EGM_19901 (26S proteasome non-ATPase regulatory subunit 4) in Macaca fascicularis [G8F2C5]

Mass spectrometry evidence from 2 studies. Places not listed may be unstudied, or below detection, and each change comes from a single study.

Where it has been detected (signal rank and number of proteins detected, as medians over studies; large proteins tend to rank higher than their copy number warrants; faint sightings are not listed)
* cerebral cortex	no. 1100 of 5300 (1 study)
* spinal cord	no. 1100 of 5200 (1 study)
* liver	no. 1500 of 4300 (1 study)